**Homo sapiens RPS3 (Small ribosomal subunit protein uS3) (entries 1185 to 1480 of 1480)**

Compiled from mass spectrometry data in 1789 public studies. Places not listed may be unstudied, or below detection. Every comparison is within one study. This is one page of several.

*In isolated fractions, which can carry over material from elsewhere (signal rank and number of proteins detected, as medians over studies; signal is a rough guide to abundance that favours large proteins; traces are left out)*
lung adenocarcinoma cell lines, membranes [rank 270 of 2200 (1 study)]
regulatory T cells, extracellular vesicles [rank 170 of 840 (1 study)]
PANC-1 cells, extracellular vesicles [rank 290 of 2500 (1 study)]
fibroblasts, cytosol [rank 460 of 6100 (1 study)]
MDA-MB-231 cells, nucleus [rank 400 of 4600 (1 study)]
MCF7 cells, cytosol [rank 170 of 810 (1 study)]
RL95-2 cells, extracellular vesicles [rank 220 of 1400 (1 study)]
brain microvascular endothelial cells, culture medium [rank 240 of 1700 (1 study)]
pancreatic cancer cell lines, nucleus [rank 310 of 2800 (1 study)]
placenta, extracellular matrix [rank 200 of 1100 (1 study)]
omentum, extracellular matrix [rank 160 of 730 (1 study)]
NLF cells, plasma membrane [rank 400 of 4300 (1 study)]
NB-EBC1 cells, plasma membrane [rank 420 of 5000 (1 study)]
angular gyrus, Sarkosyl-soluble fraction [rank 380 of 4000 (1 study)]
MDA-MB-231 cells, membranes [rank 400 of 4300 (1 study)]
HT-29 cells, culture medium [rank 280 of 2200 (1 study)]
SH-SY5Y cells, mitochondria [rank 330 of 3000 (1 study)]
retina, extracellular vesicles [rank 220 of 1300 (1 study)]
MCF7 cells, nucleus [rank 190 of 980 (1 study)]
activated naive B cells, organelles [rank 140 of 470 (1 study)]
skin, cellular extract [rank 240 of 1500 (1 study)]
plasma cells, cell surface [rank 370 of 3500 (1 study)]
bronchial epithelial cells, mucus [rank 400 of 4000 (1 study)]
HUVEC, culture medium [rank 360 of 3100 (1 study)]
fibroblasts, cytosol (Homo sapiens with Murine respirovirus) [rank 490 of 5900 (1 study)]
aortic valve, core matrisome extract [rank 170 of 740 (1 study)]
aorta, heparin cation exchange peak [rank 280 of 1900 (1 study)]
primary NK cells, extracellular vesicles [rank 270 of 1700 (1 study)]
HEK293 cells, nucleus [rank 230 of 1200 (1 study)]
SUIT-2 cells, culture medium [rank 280 of 1900 (1 study)]
HCT116 cells, mitochondria [rank 340 of 2700 (1 study)]
keratinocytes, integrin adhesion complexes [rank 250 of 1500 (1 study)]
lung, extracellular vesicles [rank 280 of 1800 (1 study)]
liver, RIPA-soluble fraction [rank 310 of 2200 (1 study)]
placental mesenchymal stromal cells, extracellular vesicles [rank 200 of 880 (1 study)]
adipocytes, mitochondria [rank 300 of 2000 (1 study)]
LoVo cells, culture medium [rank 310 of 2100 (1 study)]
HEK293 cells, mitochondria [rank 400 of 3400 (5 studies, 220 to 520)]
PANC-1 cells, cell surface [rank 260 of 1400 (1 study)]
HNSCC cell lines, culture medium [rank 380 of 3000 (1 study)]
RPE1 cells, chromatin [rank 470 of 4600 (1 study)]
MDA-MB-231 cells, culture medium [rank 370 of 2700 (3 studies, 210 to 550)]
HD-MB03 cells, nucleus [rank 330 of 2200 (1 study)]
P493-6 cells, membranes [rank 380 of 2700 (1 study)]
COLO 205 cells, culture medium [rank 340 of 2200 (1 study)]
subventricular zone, extracellular matrix [rank 190 of 700 (1 study)]
H1703 cells, culture medium [rank 240 of 1100 (1 study)]
LN-308 cells, culture medium [rank 240 of 1100 (1 study)]
aorta, anion exchange late peak [rank 250 of 1200 (1 study)]
fibroblasts, culture medium [rank 270 of 1300 (1 study)]
HAP1 cells, nucleus [rank 370 of 2400 (1 study)]
Caco-2 cells, culture medium [rank 340 of 2100 (2 studies, 310 to 370)]
SK-N-AS cells, plasma membrane [rank 490 of 4400 (1 study)]
MCF10A cells, extracellular vesicles [rank 340 of 2100 (1 study)]
A549 cells, late endosomes (Homo sapiens with Influenza A virus) [rank 650 of 7200 (1 study)]
amniotic mesenchymal stem cells, culture medium [rank 240 of 970 (1 study)]
Huh7 cells, nucleus [rank 500 of 4200 (1 study)]
MRC-5 cells, extracellular vesicles [rank 230 of 860 (2 studies, 190 to 260)]
iPSC-derived motor neurons, synaptosomes [rank 470 of 3300 (1 study)]
HFFF-TERT fibroblasts, cell surface [rank 350 of 1900 (2 studies, 280 to 420)]
REH cells, nucleus [rank 300 of 1400 (1 study)]
SW480 cells, culture medium [rank 500 of 3700 (2 studies, 300 to 700)]
endometrial tumor, extracellular vesicles [rank 250 of 900 (1 study)]
nasal epithelial cells, mucus [rank 520 of 4000 (1 study)]
pancreatic stellate cells, cell surface [rank 350 of 1800 (1 study)]
liver, RIPA-insoluble fraction [rank 330 of 1600 (1 study)]
aorta, whole extract [rank 300 of 1200 (1 study)]
HBEC34-KT cells, culture medium [rank 610 of 5000 (1 study)]
HEK293T cells, culture medium [rank 340 of 1600 (1 study)]
HCT116 cells, culture medium [rank 420 of 2400 (2 studies, 330 to 520)]
neuroblastoma xenograft, plasma membrane [rank 570 of 4300 (1 study)]
NCI-H2081 cells, culture medium [rank 340 of 1400 (1 study)]
Kelly cells, plasma membrane [rank 520 of 3400 (1 study)]
retina, lysis buffer extract [rank 590 of 4400 (1 study)]
glomerulus, extracellular matrix-enriched fraction [rank 290 of 1100 (1 study)]
HPDE cells, culture medium [rank 400 of 2000 (1 study)]
JEG-3 cells, extracellular vesicles [rank 360 of 1600 (1 study)]
N/TERT keratinocytes, cell surface [rank 480 of 2800 (1 study)]
3D bone model, culture medium [rank 430 of 2300 (1 study)]
Ewing sarcoma xenograft tumors, plasma membrane (Homo sapiens with Mus musculus) [rank 390 of 1800 (1 study)]
ascites, extracellular vesicles [rank 360 of 1500 (1 study)]
NBL-S cells, plasma membrane [rank 640 of 4800 (1 study)]
U2OS cells, mitochondria [rank 430 of 2100 (1 study)]
pancreatic ductal adenocarcinoma cells, secretome [rank 520 of 3100 (1 study)]
Caco-2 cells, membranes [rank 490 of 2600 (1 study)]
middle frontal gyrus, membranes [rank 390 of 1700 (1 study)]
Man-13 embryonic stem cells, culture medium [rank 460 of 2300 (1 study)]
HEK293T cells, mitochondria [rank 520 of 2800 (3 studies, 330 to 700)]
LS1034 cells, culture medium [rank 760 of 5700 (1 study)]
myotubes, culture medium [rank 500 of 2500 (1 study)]
amniotic fluid, extracellular vesicles [rank 650 of 4100 (2 studies, 400 to 910)]
K562 cells, mitochondria [rank 580 of 3100 (1 study)]
stomach, ultrafiltrate below 10 kDa [rank 420 of 1700 (1 study)]
IMR-90 cells, soluble fraction [rank 880 of 7100 (1 study)]
JEG-3 cells, extracellular vesicles (Homo sapiens with Zika virus) [rank 430 of 1600 (1 study)]
K562 cells, mitochondria insoluble fraction [rank 560 of 2700 (1 study)]
bronchoalveolar lavage fluid, depleted of abundant proteins [rank 450 of 1700 (1 study)]
HEK293T cells, lysosomes [rank 570 of 2700 (1 study)]
HCC4018 cells, culture medium [rank 430 of 1500 (1 study)]
iPSC-derived astrocytes, culture medium [rank 650 of 3100 (1 study)]
K562 cells, mitochondria soluble fraction [rank 550 of 2200 (1 study)]
PANC-1 cells, culture medium [rank 620 of 2800 (1 study)]
MIA PaCa-2 cells, culture medium [rank 610 of 2600 (2 studies, 560 to 660)]
keratinocytes, culture medium [rank 490 of 1600 (1 study)]
ARPE-19 cells, early endosomes [rank 640 of 2600 (1 study)]
glioblastoma cells, culture medium [rank 620 of 2300 (2 studies, 620 to 630)]
BxPC-3 cells, culture medium [rank 670 of 2600 (1 study)]
colorectal cancer organoids, culture medium [rank 830 of 3700 (1 study)]
ARPE-19 cells, late endosomes [rank 710 of 2400 (1 study)]
angular gyrus, sarkosyl-insoluble fraction [rank 1300 of 7500 (1 study)]
retinal pigment epithelium, mitochondria-enriched fraction [rank 960 of 4100 (1 study)]
hippocampus, lysis buffer extract [rank 1000 of 4300 (1 study)]
white matter, extracellular vesicles [rank 930 of 3500 (1 study)]
retina, RIPA buffer extract [rank 1100 of 4600 (1 study)]

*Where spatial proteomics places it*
ribosome [Flp-In 293 cells, U2OS cells, SGBS adipocytes, THP-1 cells, iNeurons, CFBE41o- cells]

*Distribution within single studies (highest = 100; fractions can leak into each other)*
thyroid cancer cells 100, pleura cancer cell lines 87, soft tissue cancer cell lines 70, kidney cancer cell lines 67, down to endometrium cancer cell lines 43
induced pluripotent stem cells 100, neural progenitor cells 49, cortical neurons 39
SK-BR-3 cells membranes 100, PNT2 cells membranes 70, Caco-2 cells membranes 30
fractions of trophectoderm stem cells: nanovesicles 100, whole 90, extracellular vesicles 35
SW1990 cells 100, Panc 10.05 cells 61, HPAC cells 52, MIA PaCa-2 cells 47, down to AsPC-1 cells 36
pancreatic stellate cells 100, PANC-1 and stellate cell co-culture 37, PANC-1 cells 30
pancreatic stellate cells 100, PANC-1 and stellate cell co-culture 46, PANC-1 cells 45
bone marrow reticulocytes 100, reticulocytes 15
fractions of HEK293T cells: microsomes 100, whole 69, REEP5-positive ER membrane vesicles 44
fractions of HEK293T cells: microsomes 100, whole 63, SEC61b-positive ER membrane vesicles 38

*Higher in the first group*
human 22Rv1 prostate cancer cells | PeS-9 (4 µM, 48 h) vs DMSO vehicle | 2x (n=3)
human A375 melanoma cells | riboflavin-deficient vs 1 µM riboflavin medium, 144 h | 1.9x (n=5)
primary B cells isolated from human peripheral blood and cultured | EBV infection (2 days) vs uninfected | 1.5x (n=3)
primary B cells isolated from human peripheral blood and cultured | EBV infection (4 days) vs uninfected | 1.6x (n=3)
primary B cells isolated from human peripheral blood and cultured | EBV infection (7 days) vs uninfected | 1.5x (n=3)
primary B cells isolated from human peripheral blood and cultured | EBV infection (14 days) vs uninfected | 1.4x (n=3)
primary B cells isolated from human peripheral blood and cultured | EBV infection (28 days) vs uninfected | 1.3x (n=3)
large extracellular vesicles isolated from blood plasma of healthy adults | 7 days storage vs immediate processing, citrate tube | 15x (n=3)
human bone marrow reticulocytes vs human circulating reticulocytes isolated from peripheral blood | bone marrow (immature) reticulocytes vs circulating reticulocytes | 5.5x (n=4)
extracellular vesicles isolated from the interstitium of human colon tissue | colon tumour vs non-tumour mucosa | 2.7x (n=10)
human HEK293T cells | MG132 vs DMSO in cysteine-free medium | 2.1x (n=4)
human HEK293T cells | MARCHF6 knockout vs non-targeting control | 1.3x (n=3)
day-12 induced neurons derived from human H9 embryonic stem cells | ATG12 knockout vs wild type | 1.6x (n=3)
human induced pluripotent stem cells 201B7 vs human dermal fibroblasts HDF1388 in culture | iPSC 201B7 vs parental dermal fibroblasts | 1.8x (n=3)
infrarenal abdominal aorta tissue from human adults | aneurysm tissue without thrombus vs control aorta | 1.6x (n=5)
small extracellular vesicles from the supernatant of human iPSC-derived astrocytes | JC polyomavirus infection (day 14) vs mock infection | 1.6x (n=4)
small extracellular vesicles from the supernatant of human iPSC-derived astrocytes | JC polyomavirus infection (day 21) vs mock infection | 1.8x (n=4)
small extracellular vesicles from the supernatant of human iPSC-derived astrocytes | JC polyomavirus infection (day 28) vs mock infection | 1.9x (n=4)
human K562 chronic myeloid leukemia cells and their imatinib-resistant derivative ImR | imatinib-resistant ImR vs parental K562, both drug-free | 1.3x (n=4)
formalin-fixed paraffin-embedded kidney transplant biopsies from patients | polyomavirus BK nephropathy vs stable graft function control | 3.1x (n=5, technical repeats)
formalin-fixed paraffin-embedded kidney explant tissue from humans | diabetic kidney disease vs non-diseased kidney | 1.6x (n=5)
RIPA-insoluble protein fraction of human liver tissue | severe alcohol-related hepatitis vs healthy liver | 1.6x (n=11)
airway cells laser-microdissected from human lung tissue sections | fibrotic uninvolved airways vs non-fibrotic control airways | 1.9x (n=6)
airway cells laser-microdissected from human lung tissue sections | fibrotic honeycomb airways vs non-fibrotic control airways | 2x (n=6)
WHO grade I meningioma tumour tissue from patients | formalin-fixed paraffin-embedded vs fresh frozen preservation | 3.2x (n=8)
mitochondria isolated from human MOLM-13 Cas9-expressing leukemia cells | COX4I1 sgRNA vs control sgRNA | 1.3x (n=3)
prostate tissue from men after radical prostatectomy | prostate cancer (all five grades pooled) vs benign prostatic hyperplasia | 1.5x (n=5)
skin biopsies of human volunteers and psoriasis patients | psoriatic lesional skin vs healthy skin | 1.5x (n=5)
skin biopsies of human volunteers and psoriasis patients | lesional vs normally looking skin of psoriasis patients | 1.6x (n=5)
full-thickness skin biopsies from leg wounds of healthy older adults | 7 days after wounding vs 1 day after wounding | 1.4x (n=14)
sputum of people with cystic fibrosis | ELX/TEZ/IVA treatment vs baseline before treatment | 1.8x (n=23)

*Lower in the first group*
extracellular vesicles isolated from human amniotic fluid | term vs second trimester gestation | 1.6x (n=6)
brain organoids derived from human induced pluripotent stem cells | prototypic OROV BeAn infection vs mock | 2.1x (n=3)
chronically stimulated human primary CD8+ T cells expanded in culture | TWS119 (7 µmol/L) vs DMSO | 3x (n=3)
human cerebral organoids derived from stem cells | day 25 vs day 0 of differentiation | 1.4x (n=4)
human cerebral organoids derived from stem cells | day 43 vs day 0 of differentiation | 1.3x (n=4)
human cerebral organoids derived from stem cells | day 70 vs day 0 of differentiation | 1.5x (n=4)
human cerebral organoids derived from stem cells | day 120 vs day 0 of differentiation | 1.6x (n=4)
conditioned basal media from primary human coronary artery smooth muscle cells | wild-type anastellin (30 µM, 24 h) vs untreated | 2.1x (n=3)
conditioned basal media from primary human coronary artery smooth muscle cells | L37AY40A mutant anastellin (30 µM, 24 h) vs untreated | 2.1x (n=3)
10-week cortical organoids differentiated from human induced pluripotent stem cells vs human induced pluripotent stem cells (UCLiOO017-A-1 line) | cortical organoids (IDMA medium) vs undifferentiated iPSCs | 2.1x (n=3)
cultured human cells | STM METTL3 inhibitor vs DMSO | 1.4x (n=4)
human neocortex-derived neuroepithelial stem cell cultures | 30 days of differentiation vs undifferentiated stem cells | 1.5x (n=3)
human neocortex-derived neuroepithelial stem cell cultures | 90 days of differentiation vs undifferentiated stem cells | 2x (n=3)
human neocortex-derived neuroepithelial stem cell cultures | 120 days of differentiation vs undifferentiated stem cells | 1.6x (n=2)
embryoid bodies differentiated from human hi12 iPSCs vs human hi12 induced pluripotent stem cells | embryoid bodies vs iPSCs | 1.3x (n=3)
embryoid bodies differentiated from human H9 embryonic stem cells vs human H9 embryonic stem cells | embryoid body differentiation vs undifferentiated stem cells | 1.3x (n=3)
embryoid bodies differentiated from human HS980 embryonic stem cells vs human HS980 embryonic stem cells | embryoid body differentiation vs undifferentiated stem cells | 1.3x (n=3)
esophageal biopsies from humans | Barrett's esophagus vs normal esophagus | 1.5x (n=5)
microdissected parenchymal regions of pancreas from pancreatic ductal adenocarcinoma patients | neoplastic parenchyma vs histologically healthy acinar parenchyma | 2x (n=9)
crude chromatin fraction of human HEK293 cells | heat shock vs control | 2.1x (n=3)
human HEK293T cells | chronic heat stress 39 °C for 4 days vs 37 °C, Hsp90α knockout | 1.5x (n=3)
human induced pluripotent stem cells undergoing hepatogenic differentiation | day 12 of hepatogenic differentiation vs day 0 undifferentiated | 2.4x (n=4)
human induced pluripotent stem cells undergoing hepatogenic differentiation | day 12 of HC3X differentiation vs day 0 undifferentiated | 2.3x (n=4)
human induced pluripotent stem cells undergoing hepatogenic differentiation | day 20 of HC3X differentiation vs day 0 undifferentiated | 2.9x (n=4)
human HMC3 microglial cells | Torin2 (24 h) vs DMSO | 1.6x (n=3)
human HT-29 colorectal adenocarcinoma cells | 50 µM mitragynine (24 h) vs DMSO vehicle | 1.6x (n=5)
human hTERT RPE-1 retinal pigment epithelial cells | ionizing radiation-induced senescence vs proliferating cells | 1.5x (n=4)
polysomes isolated from human Huh7 cells | poliovirus (3 h) vs mock | 1.9x (n=3)
polysomes isolated from human Huh7 cells | poliovirus (4 h) vs mock | 1.6x (n=3)
human imBMEP-A immortalized bone marrow erythroid progenitor cells | day 7 vs day 0 of differentiation | 2.5x (n=8)
induced hepatocytes differentiated from human iPSCs in culture vs human induced pluripotent stem cells | induced hepatocytes vs iPSCs, both control | 1.7x (n=5)
human hiPSC-derived Ngn2-induced neurons vs human hiPSCs | Ngn2-induced neurons (18 days) vs hiPSCs | 2.6x (n=2)
human iPSC-derived NGN2-induced glutamatergic neurons | differentiation time point 10 vs time point 1 | 3x (n=2)
H9 human embryonic stem cells differentiating into induced neurons by NGN2 induction | day 2 vs day 0 of neuronal differentiation | 1.3x (n=2)
H9 human embryonic stem cells differentiating into induced neurons by NGN2 induction | day 4 vs day 0 of neuronal differentiation | 1.7x (n=2)
H9 human embryonic stem cells differentiating into induced neurons by NGN2 induction | day 6 vs day 0 of neuronal differentiation | 1.7x (n=2)
H9 human embryonic stem cells differentiating into induced neurons by NGN2 induction | day 8 vs day 0 of neuronal differentiation | 1.7x (n=2); this study has 2 more such comparisons
human iPSC-derived NGN2-induced glial-free excitatory neurons (igNeurons) differentiated from iPSCs | 9 days of differentiation vs undifferentiated iPSCs | 3x (n=3)
human iPSC-derived NGN2-induced glial-free excitatory neurons (igNeurons) differentiated from iPSCs | day 40 neurons vs undifferentiated iPSCs | 3.3x (n=3)
human iPSC-derived cells carrying doxycycline-inducible NGN2, cultured feeder-free | day 7 of neuronal induction vs undifferentiated iPSCs | 2x (n=3)
human iPSC-derived cells carrying doxycycline-inducible NGN2, cultured feeder-free | day 14 of neuronal induction vs undifferentiated iPSCs | 1.9x (n=3)
human induced pluripotent stem cells differentiated into keratinocytes in culture | day 17 of differentiation vs day 0 | 1.9x (n=5)
human KOLF2.1J iPSCs differentiated into neurons in culture | day 3 of neuronal differentiation vs undifferentiated iPSCs | 1.5x (n=5)
human KOLF2.1J iPSCs differentiated into neurons in culture | day 7 of neuronal differentiation vs undifferentiated iPSCs | 2x (n=5)
human KOLF2.1J iPSCs differentiated into neurons in culture | day 10 of neuronal differentiation vs undifferentiated iPSCs | 2.5x (n=5)
human KOLF2.1J iPSCs differentiated into neurons in culture | day 14 of neuronal differentiation vs undifferentiated iPSCs | 2.9x (n=5); this study has 2 more such comparisons
human NGN3-inducible iPSC-derived neurons (NGN3m line) differentiated in culture | day 5 vs day 0 of doxycycline-induced NGN3 differentiation | 1.7x (n=3)
human Ff-I01 iPSCs differentiated into hepatocyte-like cells in 2D culture | day 7 of differentiation vs day 0 iPSCs | 1.8x (n=3)
human Ff-I01 iPSCs differentiated into hepatocyte-like cells in 2D culture | day 9 of differentiation vs day 0 iPSCs | 1.5x (n=3)
human Ff-I01 iPSCs differentiated into hepatocyte-like cells in 2D culture | day 11 of differentiation vs day 0 iPSCs | 1.6x (n=3)
human Ff-I01 iPSCs differentiated into hepatocyte-like cells in 2D culture | day 13 of differentiation vs day 0 iPSCs | 1.9x (n=3)
human Ff-I01 iPSCs differentiated into hepatocyte-like cells in 2D culture | day 17 of differentiation vs day 0 iPSCs | 2x (n=2)
human LUHMES cells differentiated towards neurons in culture | day 15 of differentiation vs day 0, wild type | 2.6x (n=3)
human MDA-MB-231 breast cancer cells | palbociclib (7 days) vs DMSO, in serum-containing medium | 1.6x (n=2)
human MDA-MB-231 breast cancer cells vs human MCF-10A breast epithelial cells | MDA-MB-231 triple-negative breast cancer cells vs non-tumorigenic MCF-10A cells | 1.5x (n=9)
surface proteins of human monocyte-derived macrophages differentiated in culture from CD14+ blood monocytes | interferon gamma (M1 polarisation) vs M-CSF-only control | 2x (n=2)
human iPSC-derived patterned motor neurons | differentiation time point 10 vs time point 1 | 3.2x (n=2)
neural progenitor cells differentiated from human induced pluripotent stem cells vs human induced pluripotent stem cells | neural progenitor cells vs pluripotent stem cells | 2x (n=6)
3D neural stem cell spheroids derived from human SBAD2 iPSCs by neural induction vs human SBAD2 induced pluripotent stem cells | day 21 neural stem cells vs day 0 iPSCs | 1.6x (n=5)
human neuroblastoma cells | CREB knockdown vs control | 2.9x (n=3)
formalin-fixed paraffin-embedded pancreas tissue from people | acinar cell carcinoma vs normal | 1.6x (n=9)
formalin-fixed paraffin-embedded pancreas tissue from people | pancreatoblastoma vs normal | 1.6x (n=9)
formalin-fixed paraffin-embedded pancreas tissue from people | pancreatic ductal adenocarcinoma vs normal | 3.1x (n=9)
human PaTu-8902 pancreatic cancer cells | 500 nM brequinar (7 days) vs DMSO | 1.7x (n=3)
human PaTu-8902 pancreatic cancer cells | 5 uM brequinar (7 days) vs DMSO | 2.5x (n=3)
human PaTu-8988T pancreatic cancer cells | 5 uM brequinar (24 h) vs DMSO | 1.4x (n=3)
human ReNcell neural stem cells differentiated into neurons | day 8 vs day 0 of neuronal induction, 2D culture | 1.5x (n=2)
human ReNcell neural stem cells differentiated into neurons | day 18 vs day 0 of neuronal induction, 2D culture | 1.4x (n=2)
human SH-SY5Y neuroblastoma cells | differentiated vs undifferentiated, wild type | 2x (n=3)
formalin-fixed paraffin-embedded soft tissue sarcoma tumours from patients | leiomyosarcoma vs undifferentiated pleomorphic sarcoma | 1.6x (n=10)
sonicate fluid from arthroplasty components removed at revision surgery from people | periprosthetic joint infection vs non-infectious arthroplasty failure | 1.5x (n=24)
postoperative abdominal drain fluid from patients after pancreatic surgery | postoperative leakage vs no leakage, day 3 after surgery | 1.9x (n=14)
human SW620 colorectal cancer cells | oxaliplatin vs untreated, both with scramble siRNA | 6.4x (n=3)
human SW620 colorectal cancer cells | oxaliplatin vs untreated, both with OGT knockdown | 4.2x (n=3)
culture supernatant of human THP-1 cells | TNF plus cycloheximide (24 h) vs before treatment | 1.7x (n=4)
chromatin fraction of human U2OS cells | H2O2 (60 min) vs untreated | 1.5x (n=4)
human U937 promonocytic cells | DON plus prostratin vs untreated | 1.4x (n=3)

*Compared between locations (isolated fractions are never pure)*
Homo sapiens extracellular vesicles | adipocyte-fraction EVs vs stromal vascular fraction EVs | 8.5x higher (n=11)
Homo sapiens | primary adipocytes vs stromal vascular fraction | 1.9x lower (n=7)
guanidine-HCl extracts of thoracic aortic aneurysm tissue from patients | anion exchange late peak vs early peak | 2x higher (n=3)
Homo sapiens ascites | EV-rich SEC fraction vs bulk protein SEC fraction | 4.5x higher (n=12)
extracellular vesicles isolated by density gradient from postmortem brain tissue of individuals with Alzheimer's disease | density fraction 8 vs fraction 1 | 2.3x higher (n=5)
Homo sapiens cardiac progenitor cells extracellular vesicles | P1 subpopulation vs unfractionated bulk sEVs | 2.3x lower (n=4)
small extracellular vesicles from human cardiac progenitor cell cultures, SEC-separated | P1 vs P2 subpopulation | 2x lower (n=4)
Homo sapiens CD4+ T cells | nucleus vs cytosol, resting cells | 3.2x lower (n=3)
Homo sapiens CD4+ T cells | membrane/organelle fraction vs cytosol, resting cells | 3.2x lower (n=3)
cortical brain tissue of healthy adult humans | isolated cerebral vessels vs bulk cortical tissue | 2.5x higher (n=4)
Homo sapiens cultured cells | nucleus vs cytoplasm in mock-infected cells | 2x higher (n=4)
conditioned medium of human DiFi colorectal cancer cells | supermeres vs extracellular vesicle pellet, 2D culture | 5.3x lower (n=3)
conditioned medium of human DiFi colorectal cancer cells | supermeres vs extracellular vesicle pellet, 3D culture | 13x lower (n=3)
Homo sapiens foreskin fibroblasts | nuclear vs cytoplasmic fraction, mock-infected | 1.8x lower (n=3)
Homo sapiens HEK293F cells | nuclear fraction vs cytoplasmic fraction | 2.6x lower (n=4)
human HEK293T cells expressing cleavable epitope-tagged REEP5 | microsomes vs cell lysate | 1.4x higher (n=3)
human HEK293T cells expressing cleavable epitope-tagged SEC61b | microsomes vs cell lysate | 1.5x higher (n=3)
Homo sapiens | HT-29 cells vs iPSCs | 1.4x lower (n=3)
Homo sapiens iPSC-derived cortical neurons | neurites vs somata, wild-type ZNF804A | 1.9x lower (n=5)
Homo sapiens | low-density vs normal-density neutrophils, both from G-CSF-treated donors | 2.9x higher (n=6)
Homo sapiens | low-density vs normal-density neutrophils, both after surgery | 2.9x higher (n=4)
human neural stem cells | nucleus vs whole cell input | 1.7x lower (n=4)
human neural stem cells | nucleus vs cytosol | 1.7x lower (n=4)
Homo sapiens | islets vs exocrine tissue, non-pregnant | 2.2x lower (n=6)
Homo sapiens | PC3 vs 22RV1 cells, both vehicle controls in full medium | 2x higher (n=2)
formalin-fixed paraffin-embedded mid-gestation human fetal brain tissue (14-16 gestational weeks) | spinal cord vs cerebral cortex | 1.7x lower (n=6)
human SW480 colorectal cancer cells | small extracellular vesicles vs cell lysate | 3.7x lower (n=3)
human SW480 colorectal cancer cells | large extracellular vesicles vs cell lysate | 2.8x lower (n=3)
human SW620 colorectal cancer cells | small extracellular vesicles vs cell lysate | 9.3x lower (n=3)
human SW620 colorectal cancer cells | large extracellular vesicles vs cell lysate | 4.3x lower (n=3)
Homo sapiens trophectoderm stem cells | extracellular vesicles vs whole cell lysate | 2.3x lower (n=6)
Homo sapiens white matter | purified myelin vs white matter homogenate | 4.8x lower (n=2)

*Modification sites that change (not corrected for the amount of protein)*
K197 ubiquitination (diGly remnant on lysine) (P23396): human SH-SY5Y cells | CCNF knockout vs wild type | 1.6x lower (n=4)
K202 ubiquitination (GlyGly-Lys) (P23396): human A549-ACE2 cells | SARS-CoV-2 infection (24 h) vs mock | 2.1x higher (n=4)
K214 ubiquitination (diGly remnant on lysine) (P23396): human SH-SY5Y cells | CCNF knockout vs wild type | 3.1x lower (n=4)
K62 ubiquitylation (GlyGly on lysine) (P23396): left atrial appendage tissue of patients undergoing cardiac valve surgery | atrial fibrillation vs sinus rhythm | 1.6x lower (n=3)
K7 GlyGly(K) remnant of ubiquitin and ISG15 conjugation (P23396): lipid droplets isolated from oleic acid-treated, Mycobacterium tuberculosis-infected human THP-1 macrophages | ISG15 knockdown vs control | 2.5x lower (n=3)
K75 ubiquitylation (diGly remnant) (P23396): human HAP1 cells | GCN2 knockout vs AAVS1 control, both treated with azacytidine (4 h) | 3.2x higher (n=3)
K90 ubiquitylation (diGly remnant) (P23396): human HAP1 cells | GCN2 knockout vs AAVS1 control, both treated with azacytidine (4 h) | 3x higher (n=3)
S104 phosphorylation (P23396): human cardiac myocytes (HCM) in culture | 10% serum (10 min) vs untreated | 3x lower (n=4)
S104 phosphorylation (P23396): human HaCaT cells | 10% serum (10 min) vs untreated | 2.8x lower (n=4)
S209 phosphorylation (P23396): human SW-480 colorectal adenocarcinoma cells | LB-100 (4 µM, 12 h) vs untreated | 3.2x higher (n=4)
S224 phosphorylation (P23396): human A549 cells | HBSS starvation (1 h) vs fed DMEM | 2.2x lower (n=6)
S224 phosphorylation (P23396): human foreskin fibroblast HFF-1 cells | monkeypox virus infection (24 h) vs mock | quantified only in MPXV 24 h (n=5)
S224 phosphorylation (P23396): human PANC-1 pancreatic carcinoma cells | vvDD-IL2 vaccinia virus infection vs mock | 2.7x higher (n=4)
S224 phosphorylation (P23396): differentiated human SGBS adipocytes at day 12 vs human SGBS preadipocytes | differentiated adipocytes (solvent) vs preadipocytes | 2.2x lower (n=4)
T220 phosphorylation (P23396): human retinal pigment epithelial cells | USP7 inhibitor (4 h) vs untreated | 1.5x higher (n=2)
T221 phosphorylation (P23396): human D425 medulloblastoma cells | bFGF (50 ng/ml, 5 min) vs PBS, both with DMSO pretreatment | 1.4x lower (n=3)
T221 phosphorylation (P23396): human D425 medulloblastoma cells | bFGF (50 ng/ml, 5 min) vs PBS, both with C7 pretreatment | 1.5x lower (n=2)
T221 phosphorylation (P23396): FACS-sorted erythroid cells from in vitro differentiation of human CD34+ hematopoietic stem and progenitor cells | orthochromatic stage vs polychromatophilic stage | 2.1x higher (n=4)
T221 phosphorylation (P23396): human NCI-H358 lung cancer cells | MRTX1257 (72 h) vs DMSO | 1.5x lower (n=4)
T221 phosphorylation (P23396): human foreskin fibroblast HFF-1 cells | monkeypox virus infection (24 h) vs mock | quantified only in mock 24 h (n=5)
T221 phosphorylation (P23396): human Jurkat T cells | activation for 18 h vs unstimulated | 2.4x higher (n=3)
T221 phosphorylation (P23396): human retinal pigment epithelial cells | USP7 inhibitor (4 h) vs untreated | 1.5x higher (n=2)
T221 phosphorylation (P23396): human U2OS cells | longdaysin (10 µM, 48 h) vs DMSO | 1.5x lower (n=3)
T242 phosphorylation (P23396): human A549 cells | HBSS starvation (1 h) vs fed DMEM | 1.9x lower (n=6)
T242 phosphorylation (P23396): human cardiac myocytes (HCM) in culture | 10% serum (10 min) vs untreated | 2.8x higher (n=4)
T242 phosphorylation (P23396): human DLD-1 cells | 10% serum (10 min) vs untreated | 1.8x higher (n=4)
T242 phosphorylation (P23396): human HaCaT cells | 10% serum (10 min) vs untreated | 1.7x higher (n=4)
T242 phosphorylation (P23396): human foreskin fibroblast HFF-1 cells | monkeypox virus infection (24 h) vs mock | quantified only in MPXV 24 h (n=5)
T242 phosphorylation (P23396): human PANC-1 pancreatic carcinoma cells | vvDD-IL2 vaccinia virus infection vs mock | 2.1x higher (n=4)
T242 phosphorylation (P23396): human retinal pigment epithelial cells | USP7 inhibitor (4 h) vs untreated | 1.4x higher (n=2)
T242 phosphorylation (P23396): human retinal pigment epithelial cells | okadaic acid vs untreated | 1.4x higher (n=3)